**Protein content of wild-type Bordetella pertussis Tohama I cells grown in Stainer-Scholte medium (1 to 235 of 1415)**

Bordetella pertussis, the cause of whooping cough, was grown in liquid Stainer-Scholte medium. The bacterial cells were pelleted, washed and digested for label-free proteomics. Tohama I is the standard laboratory reference strain. Under these conditions its BvgA/BvgS two-component system is active and switches on the virulence genes.

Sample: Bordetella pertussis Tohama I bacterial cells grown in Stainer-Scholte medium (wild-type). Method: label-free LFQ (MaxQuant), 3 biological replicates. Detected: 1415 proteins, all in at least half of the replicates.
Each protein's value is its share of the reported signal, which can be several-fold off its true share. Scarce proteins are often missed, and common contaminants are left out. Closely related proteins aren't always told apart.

{"rank": 1, "gene": "groEL", "description": "Chaperonin GroEL", "amount (%)": 12}
{"rank": 2, "gene": "tuf1", "description": "Elongation factor Tu", "amount (%)": 6.7}
{"rank": 3, "gene": "ahpC", "description": "Alkyl hydroperoxide reductase OS", "amount (%)": 3.6}
{"rank": 4, "gene": "groES", "description": "Co-chaperonin GroES", "amount (%)": 2.7}
{"rank": 5, "gene": "brkA", "description": "BrkA autotransporter", "amount (%)": 2.2}
{"rank": 6, "gene": "dnaK", "description": "Chaperone protein DnaK", "amount (%)": 1.4}
{"rank": 7, "gene": "atpD", "description": "ATP synthase subunit beta", "amount (%)": 1.2}
{"rank": 8, "gene": "BP3561", "description": "Probable parvulin-type peptidyl-prolyl cis-trans isomerase", "amount (%)": 1.2}
{"rank": 9, "gene": "bvgA", "description": "Virulence factors putative positive transcription regulator BvgA", "amount (%)": 1.2}
{"rank": 10, "gene": "prn", "description": "Pertactin autotransporter", "amount (%)": 1.1}
{"rank": 11, "gene": "sucC", "description": "Succinate--CoA ligase [ADP-forming] subunit beta", "amount (%)": 1}
{"rank": 12, "gene": "rpoA", "description": "DNA-directed RNA polymerase subunit alpha", "amount (%)": 0.95}
{"rank": 13, "gene": "BP0250", "description": "Putative exported protein OS", "amount (%)": 0.85}
{"rank": 14, "gene": "fusA", "description": "Elongation factor G", "amount (%)": 0.83}
{"rank": 15, "gene": "BP2747", "description": "Putative ABC transport solute-binding protein OS", "amount (%)": 0.82}
{"rank": 16, "gene": "fhaB", "description": "Filamentous hemagglutinin", "amount (%)": 0.77}
{"rank": 17, "gene": "htpG", "description": "Chaperone protein HtpG", "amount (%)": 0.77}
{"rank": 18, "gene": "tcfA", "description": "Tracheal colonization factor OS", "amount (%)": 0.73}
{"rank": 19, "gene": "sodB", "description": "Superoxide dismutase [Fe]", "amount (%)": 0.64}
{"rank": 20, "gene": "clpB", "description": "Chaperone protein ClpB", "amount (%)": 0.64}
{"rank": 21, "gene": "eno", "description": "Enolase", "amount (%)": 0.64}
{"rank": 22, "gene": "gap", "description": "Glyceraldehyde-3-phosphate dehydrogenase OS", "amount (%)": 0.57}
{"rank": 23, "gene": "ppsA", "description": "Phosphoenolpyruvate synthase OS", "amount (%)": 0.55}
{"rank": 24, "gene": "acnA", "description": "Aconitate hydratase OS", "amount (%)": 0.55}
{"rank": 25, "gene": "BP0965", "description": "Antioxidant protein OS", "amount (%)": 0.53}
{"rank": 26, "gene": "fba", "description": "Fructose-bisphosphate aldolase OS", "amount (%)": 0.52}
{"rank": 27, "gene": "tig", "description": "Trigger factor", "amount (%)": 0.51}
{"rank": 28, "gene": "tolB", "description": "Tol-Pal system protein TolB", "amount (%)": 0.49}
{"rank": 29, "gene": "grpE", "description": "Protein GrpE", "amount (%)": 0.47}
{"rank": 30, "gene": "BP0385", "description": "Putative exported protein OS", "amount (%)": 0.46}
{"rank": 31, "gene": "trxA", "description": "Thioredoxin 1 OS", "amount (%)": 0.45}
{"rank": 32, "gene": "cya", "description": "Bifunctional hemolysin/adenylate cyclase", "amount (%)": 0.45}
{"rank": 33, "gene": "rpsA", "description": "30S ribosomal protein S1 OS", "amount (%)": 0.44}
{"rank": 34, "gene": "rplL", "description": "Large ribosomal subunit protein bL12", "amount (%)": 0.44}
{"rank": 35, "gene": "atpA", "description": "ATP synthase subunit alpha", "amount (%)": 0.44}
{"rank": 36, "gene": "nusA", "description": "Transcription termination/antitermination protein NusA OS", "amount (%)": 0.43}
{"rank": 37, "gene": "smoM", "description": "Putative periplasmic solute-binding protein OS", "amount (%)": 0.43}
{"rank": 38, "gene": "etfB", "description": "Electron transfer flavoprotein beta-subunit OS", "amount (%)": 0.42}
{"rank": 39, "gene": "pnp", "description": "Polyribonucleotide nucleotidyltransferase", "amount (%)": 0.42}
{"rank": 40, "gene": "etfA", "description": "Electron transfer flavoprotein alpha-subunit OS", "amount (%)": 0.4}
{"rank": 41, "gene": "sucD", "description": "Succinyl-CoA ligase", "amount (%)": 0.38}
{"rank": 42, "gene": "mdh", "description": "Malate dehydrogenase", "amount (%)": 0.37}
{"rank": 43, "gene": "BP3441", "description": "Phasin domain-containing protein", "amount (%)": 0.37}
{"rank": 44, "gene": "sdhA", "description": "Succinate dehydrogenase flavoprotein subunit OS", "amount (%)": 0.37}
{"rank": 45, "gene": "acpP", "description": "Acyl carrier protein", "amount (%)": 0.36}
{"rank": 46, "gene": "sspA", "description": "Stringent starvation protein A OS", "amount (%)": 0.35}
{"rank": 47, "gene": "hisA", "description": "1-(5-phosphoribosyl)-5-[(5-phosphoribosylamino)methylideneamino] imidazole-4-carboxamide isomerase", "amount (%)": 0.35}
{"rank": 48, "gene": "BP3130", "description": "Putative cyclase OS", "amount (%)": 0.34}
{"rank": 49, "gene": "icd", "description": "Isocitrate dehydrogenase", "amount (%)": 0.34}
{"rank": 50, "gene": "maeB", "description": "NADP-dependent malic enzyme OS", "amount (%)": 0.32}
{"rank": 51, "gene": "tsf", "description": "Elongation factor Ts", "amount (%)": 0.31}
{"rank": 52, "gene": "katA", "description": "Catalase", "amount (%)": 0.31}
{"rank": 53, "gene": "argD2", "description": "Acetylornithine aminotransferase 2", "amount (%)": 0.29}
{"rank": 54, "gene": "purA", "description": "Adenylosuccinate synthetase", "amount (%)": 0.29}
{"rank": 55, "gene": "risA", "description": "Tresponse regulator protein OS", "amount (%)": 0.29}
{"rank": 56, "gene": "glnH", "description": "Glutamine-binding periplasmic protein OS", "amount (%)": 0.29}
{"rank": 57, "gene": "glyA", "description": "Serine hydroxymethyltransferase", "amount (%)": 0.29}
{"rank": 58, "gene": "ahcY", "description": "Adenosylhomocysteinase", "amount (%)": 0.28}
{"rank": 59, "gene": "aroG", "description": "Phospho-2-dehydro-3-deoxyheptonate aldolase OS", "amount (%)": 0.28}
{"rank": 60, "gene": "dsbA", "description": "Thiol:disulfide interchange protein DsbA", "amount (%)": 0.28}
{"rank": 61, "gene": "minD", "description": "Site-determining protein OS", "amount (%)": 0.27}
{"rank": 62, "gene": "BP2396", "description": "Putative binding-protein-dependent transport periplasmic protein OS", "amount (%)": 0.27}
{"rank": 63, "gene": "BP2963", "description": "Putative exported solute binding protein OS", "amount (%)": 0.27}
{"rank": 64, "gene": "ppiB", "description": "Peptidyl-prolyl cis-trans isomerase OS", "amount (%)": 0.27}
{"rank": 65, "gene": "dapD", "description": "2,3,4,5-tetrahydropyridine-2,6-dicarboxylate N-succinyltransferase", "amount (%)": 0.27}
{"rank": 66, "gene": "BP0664", "description": "Putative exported protein OS", "amount (%)": 0.26}
{"rank": 67, "gene": "BP1605", "description": "Putative iron binding protein OS", "amount (%)": 0.26}
{"rank": 68, "gene": "BP0991", "description": "Two-component response regulator OS", "amount (%)": 0.26}
{"rank": 69, "gene": "odhB", "description": "Dihydrolipoyllysine-residue succinyltransferase component of 2-oxoglutarate dehydrogenase complex OS", "amount (%)": 0.26}
{"rank": 70, "gene": "BP0102", "description": "Putative penicillin-binding protein OS", "amount (%)": 0.26}
{"rank": 71, "gene": "asd", "description": "Aspartate-semialdehyde dehydrogenase", "amount (%)": 0.25}
{"rank": 72, "gene": "guaB", "description": "Inosine-5-monophosphate dehydrogenase OS", "amount (%)": 0.25}
{"rank": 73, "gene": "BP3761", "description": "Putative exported protein OS", "amount (%)": 0.25}
{"rank": 74, "gene": "surA", "description": "Chaperone SurA", "amount (%)": 0.24}
{"rank": 75, "gene": "BP2924", "description": "Putative exported protein OS", "amount (%)": 0.23}
{"rank": 76, "gene": "BP0683", "description": "4,5-dihydroxyphthalate decarboxylase OS", "amount (%)": 0.23}
{"rank": 77, "gene": "purH", "description": "Bifunctional purine biosynthesis protein PurH OS", "amount (%)": 0.22}
{"rank": 78, "gene": "dnaN", "description": "DNA polymerase III subunit beta OS", "amount (%)": 0.22}
{"rank": 79, "gene": "BP0454", "description": "Putative exported protein OS", "amount (%)": 0.22}
{"rank": 80, "gene": "glcB", "description": "Malate synthase G", "amount (%)": 0.22}
{"rank": 81, "gene": "argC", "description": "N-acetyl-gamma-glutamyl-phosphate reductase", "amount (%)": 0.21}
{"rank": 82, "gene": "Q7VUE7", "description": "Polysaccharide biosynthesis protein OS", "amount (%)": 0.21}
{"rank": 83, "gene": "BP1364", "description": "Putative amino-acid ABC transporter, periplasmic amino acid-binding protein OS", "amount (%)": 0.2}
{"rank": 84, "gene": "rpoC", "description": "DNA-directed RNA polymerase subunit beta'", "amount (%)": 0.2}
{"rank": 85, "gene": "mreB", "description": "Rod shape-determining protein OS", "amount (%)": 0.2}
{"rank": 86, "gene": "acnB", "description": "Aconitate hydratase B OS", "amount (%)": 0.2}
{"rank": 87, "gene": "nuoG", "description": "NADH-quinone oxidoreductase OS", "amount (%)": 0.2}
{"rank": 88, "gene": "dapA", "description": "4-hydroxy-tetrahydrodipicolinate synthase", "amount (%)": 0.2}
{"rank": 89, "gene": "BP0103", "description": "Probable class IV aminotransferase OS", "amount (%)": 0.2}
{"rank": 90, "gene": "BP3084", "description": "CobW C-terminal domain-containing protein", "amount (%)": 0.19}
{"rank": 91, "gene": "rpsB", "description": "Small ribosomal subunit protein uS2", "amount (%)": 0.18}
{"rank": 92, "gene": "purM", "description": "Phosphoribosylformylglycinamidine cyclo-ligase", "amount (%)": 0.18}
{"rank": 93, "gene": "rplY", "description": "Large ribosomal subunit protein bL25", "amount (%)": 0.18}
{"rank": 94, "gene": "odhA", "description": "2-oxoglutarate dehydrogenase E1 component OS", "amount (%)": 0.18}
{"rank": 95, "gene": "odhL", "description": "Dihydrolipoyl dehydrogenase OS", "amount (%)": 0.18}
{"rank": 96, "gene": "BP2770", "description": "Probable short-chain dehydrogenase OS", "amount (%)": 0.18}
{"rank": 97, "gene": "BP1887", "description": "Putative exported protein OS", "amount (%)": 0.18}
{"rank": 98, "gene": "BP1611", "description": "Putative translational inhibitor OS", "amount (%)": 0.18}
{"rank": 99, "gene": "sdhB", "description": "Succinate dehydrogenase iron-sulfur subunit OS", "amount (%)": 0.18}
{"rank": 100, "gene": "metK", "description": "S-adenosylmethionine synthase", "amount (%)": 0.17}
{"rank": 101, "gene": "ilvC", "description": "Ketol-acid reductoisomerase (NADP(+))", "amount (%)": 0.17}
{"rank": 102, "gene": "BP3624", "description": "Putative aldehyde dehydrogenase OS", "amount (%)": 0.17}
{"rank": 103, "gene": "ascD", "description": "CDP-6-deoxy-L-threo-D-glycero-4-hexulose-3-dehy drase reductase OS", "amount (%)": 0.17}
{"rank": 104, "gene": "tpiA", "description": "Triosephosphate isomerase", "amount (%)": 0.16}
{"rank": 105, "gene": "metE", "description": "5-methyltetrahydropteroyltriglutamate--homocysteine methyltransferase", "amount (%)": 0.16}
{"rank": 106, "gene": "argB", "description": "Acetylglutamate kinase", "amount (%)": 0.16}
{"rank": 107, "gene": "BP0906", "description": "Putative peptidase OS", "amount (%)": 0.16}
{"rank": 108, "gene": "BP2497", "description": "Putative zinc protease OS", "amount (%)": 0.16}
{"rank": 109, "gene": "ldh", "description": "Putative L-lactate dehydrogenase OS", "amount (%)": 0.16}
{"rank": 110, "gene": "gor", "description": "Glutathione reductase OS", "amount (%)": 0.16}
{"rank": 111, "gene": "dps", "description": "Putative DNA-binding protein OS", "amount (%)": 0.16}
{"rank": 112, "gene": "coaD", "description": "Phosphopantetheine adenylyltransferase", "amount (%)": 0.15}
{"rank": 113, "gene": "BP2936", "description": "Putative exported protein OS", "amount (%)": 0.15}
{"rank": 114, "gene": "BP0572", "description": "Putative two-component response regulator OS", "amount (%)": 0.15}
{"rank": 115, "gene": "BP0162", "description": "Putative membrane protein OS", "amount (%)": 0.15}
{"rank": 116, "gene": "BP3575", "description": "Putative exported protein OS", "amount (%)": 0.15}
{"rank": 117, "gene": "secB", "description": "Protein-export protein SecB", "amount (%)": 0.15}
{"rank": 118, "gene": "fabF", "description": "3-oxoacyl-[acyl-carrier-protein] synthase 2 OS", "amount (%)": 0.15}
{"rank": 119, "gene": "BP0410", "description": "Putative universal stress protein OS", "amount (%)": 0.14}
{"rank": 120, "gene": "BP0500", "description": "DUF3120 domain-containing protein", "amount (%)": 0.14}
{"rank": 121, "gene": "cpoB", "description": "Putative periplasmic protein OS", "amount (%)": 0.14}
{"rank": 122, "gene": "purC", "description": "Phosphoribosylaminoimidazole-succinocarboxamide synthase", "amount (%)": 0.14}
{"rank": 123, "gene": "livJ", "description": "Leu/ile/val-binding protein OS", "amount (%)": 0.14}
{"rank": 124, "gene": "rplA", "description": "Large ribosomal subunit protein uL1", "amount (%)": 0.14}
{"rank": 125, "gene": "nusG", "description": "Transcription termination/antitermination protein NusG OS", "amount (%)": 0.14}
{"rank": 126, "gene": "gpmA", "description": "2,3-bisphosphoglycerate-dependent phosphoglycerate mutase", "amount (%)": 0.14}
{"rank": 127, "gene": "rplF", "description": "Large ribosomal subunit protein uL6", "amount (%)": 0.13}
{"rank": 128, "gene": "BP3425", "description": "Carbonic anhydrase OS", "amount (%)": 0.13}
{"rank": 129, "gene": "BP3754", "description": "Glutamate synthase", "amount (%)": 0.13}
{"rank": 130, "gene": "secA", "description": "Protein translocase subunit SecA", "amount (%)": 0.13}
{"rank": 131, "gene": "rplJ", "description": "Large ribosomal subunit protein uL10", "amount (%)": 0.13}
{"rank": 132, "gene": "trpD", "description": "Anthranilate phosphoribosyltransferase", "amount (%)": 0.13}
{"rank": 133, "gene": "bllY", "description": "Putative hemolysin OS", "amount (%)": 0.13}
{"rank": 134, "gene": "ppa", "description": "Inorganic pyrophosphatase OS", "amount (%)": 0.13}
{"rank": 135, "gene": "upp", "description": "Uracil phosphoribosyltransferase", "amount (%)": 0.13}
{"rank": 136, "gene": "fabI", "description": "Enoyl-[acyl-carrier-protein] reductase", "amount (%)": 0.13}
{"rank": 137, "gene": "rpoB", "description": "DNA-directed RNA polymerase subunit beta", "amount (%)": 0.13}
{"rank": 138, "gene": "cspA", "description": "Cold shock-like protein CspA", "amount (%)": 0.13}
{"rank": 139, "gene": "argG", "description": "Argininosuccinate synthase", "amount (%)": 0.13}
{"rank": 140, "gene": "rplS", "description": "Large ribosomal subunit protein bL19", "amount (%)": 0.12}
{"rank": 141, "gene": "dksA", "description": "RNA polymerase-binding transcription factor DksA OS", "amount (%)": 0.12}
{"rank": 142, "gene": "prs", "description": "Ribose-phosphate pyrophosphokinase", "amount (%)": 0.12}
{"rank": 143, "gene": "aspS", "description": "Aspartate--tRNA(Asp/Asn) ligase", "amount (%)": 0.12}
{"rank": 144, "gene": "BP2187", "description": "Putative transferase OS", "amount (%)": 0.12}
{"rank": 145, "gene": "rplD", "description": "Large ribosomal subunit protein uL4", "amount (%)": 0.12}
{"rank": 146, "gene": "ftsZ", "description": "Cell division protein FtsZ OS", "amount (%)": 0.12}
{"rank": 147, "gene": "guaA", "description": "GMP synthase [glutamine-hydrolyzing]", "amount (%)": 0.12}
{"rank": 148, "gene": "argJ", "description": "Arginine biosynthesis bifunctional protein ArgJ", "amount (%)": 0.12}
{"rank": 149, "gene": "efp", "description": "Elongation factor P", "amount (%)": 0.12}
{"rank": 150, "gene": "BP2068", "description": "Putative exported protein OS", "amount (%)": 0.11}
{"rank": 151, "gene": "glmM", "description": "Phosphoglucosamine mutase", "amount (%)": 0.11}
{"rank": 152, "gene": "BP3827", "description": "Putative exported protein OS", "amount (%)": 0.11}
{"rank": 153, "gene": "BP2059", "description": "Putative thiolase OS", "amount (%)": 0.11}
{"rank": 154, "gene": "ilvD1", "description": "Dihydroxy-acid dehydratase 1", "amount (%)": 0.11}
{"rank": 155, "gene": "rpsI", "description": "Small ribosomal subunit protein uS9", "amount (%)": 0.11}
{"rank": 156, "gene": "BP2147", "description": "Putative exported protein OS", "amount (%)": 0.11}
{"rank": 157, "gene": "pgk", "description": "Phosphoglycerate kinase", "amount (%)": 0.11}
{"rank": 158, "gene": "ribH", "description": "6,7-dimethyl-8-ribityllumazine synthase", "amount (%)": 0.11}
{"rank": 159, "gene": "proS", "description": "Proline--tRNA ligase", "amount (%)": 0.11}
{"rank": 160, "gene": "tyrB", "description": "Aromatic-amino-acid aminotransferase OS", "amount (%)": 0.11}
{"rank": 161, "gene": "bfr", "description": "Bacterioferritin OS", "amount (%)": 0.11}
{"rank": 162, "gene": "gltA", "description": "Citrate synthase OS", "amount (%)": 0.1}
{"rank": 163, "gene": "BP2818", "description": "Lipoprotein OS", "amount (%)": 0.1}
{"rank": 164, "gene": "rho", "description": "Transcription termination factor Rho OS", "amount (%)": 0.1}
{"rank": 165, "gene": "BP2841", "description": "Putative short-chain dehydrogenase OS", "amount (%)": 0.1}
{"rank": 166, "gene": "BP2055", "description": "Putative periplasmic substrate-binding protein OS", "amount (%)": 0.1}
{"rank": 167, "gene": "hldD", "description": "ADP-L-glycero-D-manno-heptose-6-epimerase", "amount (%)": 0.1}
{"rank": 168, "gene": "BP3440", "description": "Putative exported protein OS", "amount (%)": 0.1}
{"rank": 169, "gene": "BP2815", "description": "Glycosyl hydrolase", "amount (%)": 0.1}
{"rank": 170, "gene": "BP2909", "description": "Protease TldD", "amount (%)": 0.1}
{"rank": 171, "gene": "fbp", "description": "Fructose-1,6-bisphosphatase class 1", "amount (%)": 0.1}
{"rank": 172, "gene": "BP2715", "description": "AhpC/TSA-family protein OS", "amount (%)": 0.1}
{"rank": 173, "gene": "gcvT", "description": "Aminomethyltransferase", "amount (%)": 0.1}
{"rank": 174, "gene": "ddl", "description": "D-alanine--D-alanine ligase", "amount (%)": 0.099}
{"rank": 175, "gene": "ask", "description": "Aspartokinase OS", "amount (%)": 0.098}
{"rank": 176, "gene": "ahpD", "description": "Alkyl hydroperoxide reductase AhpD OS", "amount (%)": 0.098}
{"rank": 177, "gene": "trxB", "description": "Thioredoxin reductase OS", "amount (%)": 0.097}
{"rank": 178, "gene": "trpC", "description": "Indole-3-glycerol phosphate synthase", "amount (%)": 0.096}
{"rank": 179, "gene": "BP3689", "description": "Putative membrane protein OS", "amount (%)": 0.095}
{"rank": 180, "gene": "leuA", "description": "2-isopropylmalate synthase OS", "amount (%)": 0.095}
{"rank": 181, "gene": "carB", "description": "Carbamoyl-phosphate synthase (glutamine-hydrolyzing) OS", "amount (%)": 0.094}
{"rank": 182, "gene": "fimB", "description": "Chaperone protein FimB/FhaD", "amount (%)": 0.094}
{"rank": 183, "gene": "hemC", "description": "Porphobilinogen deaminase", "amount (%)": 0.093}
{"rank": 184, "gene": "BP3568", "description": "Putative exported protein OS", "amount (%)": 0.091}
{"rank": 185, "gene": "BP2891", "description": "Glutathione S-transferase", "amount (%)": 0.091}
{"rank": 186, "gene": "clpX", "description": "ATP-dependent Clp protease ATP-binding subunit ClpX", "amount (%)": 0.091}
{"rank": 187, "gene": "BP0558", "description": "Amino acid-binding periplasmic protein OS", "amount (%)": 0.09}
{"rank": 188, "gene": "ychF", "description": "Ribosome-binding ATPase YchF OS", "amount (%)": 0.09}
{"rank": 189, "gene": "hemL", "description": "Glutamate-1-semialdehyde 2,1-aminomutase", "amount (%)": 0.09}
{"rank": 190, "gene": "gcdH", "description": "Glutaryl-CoA dehydrogenase OS", "amount (%)": 0.089}
{"rank": 191, "gene": "BP2993", "description": "Putative carbohydrate kinase OS", "amount (%)": 0.089}
{"rank": 192, "gene": "BP0824", "description": "Azurin", "amount (%)": 0.089}
{"rank": 193, "gene": "BP1435", "description": "Putative phosphoenolpyruvate synthase regulatory protein", "amount (%)": 0.089}
{"rank": 194, "gene": "bipA", "description": "Putative outer membrane ligand binding protein OS", "amount (%)": 0.089}
{"rank": 195, "gene": "trpA", "description": "Tryptophan synthase alpha chain", "amount (%)": 0.089}
{"rank": 196, "gene": "ssb", "description": "Single-stranded DNA-binding protein", "amount (%)": 0.088}
{"rank": 197, "gene": "leuD2", "description": "3-isopropylmalate dehydratase small subunit 2", "amount (%)": 0.087}
{"rank": 198, "gene": "gatB", "description": "Aspartyl/glutamyl-tRNA(Asn/Gln) amidotransferase subunit B", "amount (%)": 0.087}
{"rank": 199, "gene": "lysA", "description": "Diaminopimelate decarboxylase OS", "amount (%)": 0.086}
{"rank": 200, "gene": "rplI", "description": "Large ribosomal subunit protein bL9", "amount (%)": 0.086}
{"rank": 201, "gene": "fabG", "description": "Biotin carboxylase OS", "amount (%)": 0.086}
{"rank": 202, "gene": "BP0561", "description": "Putative exported protein OS", "amount (%)": 0.085}
{"rank": 203, "gene": "trpB", "description": "Tryptophan synthase beta chain", "amount (%)": 0.085}
{"rank": 204, "gene": "atpC", "description": "ATP synthase epsilon chain", "amount (%)": 0.084}
{"rank": 205, "gene": "BP0301", "description": "Putative ABC transporter substrate binding protein OS", "amount (%)": 0.083}
{"rank": 206, "gene": "lpdA", "description": "Dihydrolipoyl dehydrogenase OS", "amount (%)": 0.083}
{"rank": 207, "gene": "murE", "description": "UDP-N-acetylmuramoyl-tripeptide--D-alanyl-D-alanine ligase OS", "amount (%)": 0.081}
{"rank": 208, "gene": "lon", "description": "Lon protease OS", "amount (%)": 0.081}
{"rank": 209, "gene": "purB", "description": "Adenylosuccinate lyase OS", "amount (%)": 0.081}
{"rank": 210, "gene": "leuB", "description": "3-isopropylmalate dehydrogenase", "amount (%)": 0.081}
{"rank": 211, "gene": "BP1300", "description": "Putative glutathione transferase OS", "amount (%)": 0.081}
{"rank": 212, "gene": "BP0116", "description": "DUF1840 family protein", "amount (%)": 0.081}
{"rank": 213, "gene": "gloA", "description": "Lactoylglutathione lyase OS", "amount (%)": 0.08}
{"rank": 214, "gene": "nuoF", "description": "Respiratory-chain NADH dehydrogenase, 51 kDa subunit OS", "amount (%)": 0.079}
{"rank": 215, "gene": "ftsA", "description": "Cell division protein FtsA OS", "amount (%)": 0.079}
{"rank": 216, "gene": "BP1428", "description": "Putative outer membrane protein OS", "amount (%)": 0.079}
{"rank": 217, "gene": "BP2953", "description": "YbhB/YbcL family Raf kinase inhibitor-like protein", "amount (%)": 0.078}
{"rank": 218, "gene": "BP0800", "description": "Probable zinc-binding dehydrogenase OS", "amount (%)": 0.078}
{"rank": 219, "gene": "rpsD", "description": "Small ribosomal subunit protein uS4", "amount (%)": 0.078}
{"rank": 220, "gene": "bopD", "description": "Putative outer protein D OS", "amount (%)": 0.077}
{"rank": 221, "gene": "glnA", "description": "Glutamine synthetase OS", "amount (%)": 0.077}
{"rank": 222, "gene": "recA", "description": "Protein RecA", "amount (%)": 0.077}
{"rank": 223, "gene": "BP3776", "description": "MttA/Hcf106 family protein OS", "amount (%)": 0.077}
{"rank": 224, "gene": "goaG", "description": "4-aminobutyrate aminotransferase OS", "amount (%)": 0.077}
{"rank": 225, "gene": "gltB", "description": "Glutamate synthase", "amount (%)": 0.076}
{"rank": 226, "gene": "BP0190", "description": "Probable orn/arg/lys decarboxylase OS", "amount (%)": 0.075}
{"rank": 227, "gene": "rplW", "description": "Large ribosomal subunit protein uL23", "amount (%)": 0.075}
{"rank": 228, "gene": "purE", "description": "N5-carboxyaminoimidazole ribonucleotide mutase OS", "amount (%)": 0.075}
{"rank": 229, "gene": "BP1440", "description": "Putative membrane protein OS", "amount (%)": 0.074}
{"rank": 230, "gene": "BP0499", "description": "Tir chaperone protein (CesT)", "amount (%)": 0.074}
{"rank": 231, "gene": "rpsF", "description": "Small ribosomal subunit protein bS6", "amount (%)": 0.073}
{"rank": 232, "gene": "purD", "description": "Phosphoribosylamine--glycine ligase OS", "amount (%)": 0.073}
{"rank": 233, "gene": "BP1467", "description": "Iron-sulfur cluster carrier protein OS", "amount (%)": 0.073}
{"rank": 234, "gene": "mucD", "description": "Serine protease OS", "amount (%)": 0.073}
{"rank": 235, "gene": "BP2110", "description": "Putative exodeoxyribonuclease III OS", "amount (%)": 0.072}

The chaperones GroEL, GroES and DnaK, together with elongation factor Tu, lead the list, as expected for a growing bacterium. Several virulence factors under BvgAS control rank high in the cells, including the BrkA and pertactin autotransporters, filamentous hemagglutinin and tracheal colonization factor. The response regulator BvgA itself is also prominent.